## LDL1 (Lysine-specific histone demethylase 1 homolog 1), Arabidopsis thaliana

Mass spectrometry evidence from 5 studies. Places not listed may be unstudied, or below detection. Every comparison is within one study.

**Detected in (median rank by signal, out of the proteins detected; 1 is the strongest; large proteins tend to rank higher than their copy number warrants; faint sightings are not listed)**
• leaf [rank 1900 of 3700 (1 study)]
• root [rank 4600 of 7600 (3 studies, 3300 to 5400)]

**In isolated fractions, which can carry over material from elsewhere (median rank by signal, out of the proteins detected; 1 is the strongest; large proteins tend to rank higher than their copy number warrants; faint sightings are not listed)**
• chloroplasts [rank 960 of 3700 (1 study)]

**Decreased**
• rosette leaves of 7-week-old Arabidopsis thaliana Col-0 plants grown in short days | gnat7 knockout vs wild type | 2.4x (n=4)